## PF3D7_1459600 ENTH domain-containing protein in Plasmodium falciparum [Q8IKN5]

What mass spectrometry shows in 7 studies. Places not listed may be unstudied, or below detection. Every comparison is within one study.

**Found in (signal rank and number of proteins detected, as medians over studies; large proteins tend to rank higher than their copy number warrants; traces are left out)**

cultured cells: rank 780 of 3800 (2 studies, 630 to 930)
asexual blood stage (Plasmodium falciparum with Homo sapiens): rank 1000 of 5900 (1 study)
gametocytes: rank 960 of 4300 (1 study)
stage V gametocytes: rank 1500 of 2300 (1 study)
cultured cells (Plasmodium falciparum with Homo sapiens): rank 1800 of 2500 (1 study)

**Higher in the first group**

Plasmodium falciparum parasites in cultured human red blood cells, whole cell lysate | GID2 knockout vs wild type | 1.6× (n=5)

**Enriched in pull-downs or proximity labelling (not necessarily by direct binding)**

streptavidin pull-downs from asynchronous blood-stage Plasmodium falciparum parasites with endogenously tagged AP1 mu subunit and C-terminally fused miniTurbo | rapalog vs no rapalog (C-terminal miniTurbo) | 8× (n=2)
streptavidin pull-downs from asynchronous blood-stage Plasmodium falciparum parasites with endogenously tagged AP1 mu subunit and N-terminally fused miniTurbo | rapalog vs no rapalog (N-terminal miniTurbo) | 17× (n=2)
streptavidin pull-downs from asynchronous blood-stage Plasmodium falciparum parasites with endogenously tagged AP4 mu subunit and C-terminally fused miniTurbo | rapalog vs no rapalog (C-terminal miniTurbo) | 5.6× (n=2)
streptavidin pull-downs from asynchronous blood-stage Plasmodium falciparum parasites with endogenously tagged AP4 mu subunit and N-terminally fused miniTurbo | rapalog vs no rapalog (N-terminal miniTurbo) | 11× (n=2)
streptavidin pull-downs from Plasmodium falciparum PfPhIL1-BirA-GFP blood-stage parasites vs streptavidin pull-downs from Plasmodium falciparum 3D7 blood-stage parasites | PhIL1-BirA-GFP with biotin vs wild-type 3D7 with biotin | 3.5× (n=2)